Arabidopsis thaliana OSB4 (Protein OSB4, chloroplastic)

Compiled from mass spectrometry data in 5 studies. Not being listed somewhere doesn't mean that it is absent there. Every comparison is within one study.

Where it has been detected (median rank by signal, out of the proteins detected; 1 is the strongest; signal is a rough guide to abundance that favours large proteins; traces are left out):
- mature pollen | rank 960 of 3700 (1 study)
- whole plant | rank 5600 of 10000 (1 study)

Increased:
- seeds of Arabidopsis thaliana accession Cvi-0 vs seeds of Arabidopsis thaliana accession Col-0 | Cvi-0 vs Col-0, imbibed seeds, polysomal fraction | 2.7× (n=3)

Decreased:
- seeds of Arabidopsis thaliana accession Col-0 | imbibed (48 h) vs freshly harvested seeds, polysomal fraction | 3× (n=3)

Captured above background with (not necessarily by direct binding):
- pull-downs with beads from nucleoplasmic protein extract of Arabidopsis thaliana | AtGRP7 RNA-bait pull-down vs empty beads | 4.3× (n=4)
- streptavidin bead pull-downs of nucleoplasmic extracts from aerial parts of 14-day-old Arabidopsis thaliana Col-0 plants | pri-miR159a stem-loop RNA pull-down vs empty beads | quantified only in MIR159a stem-loop (n=4)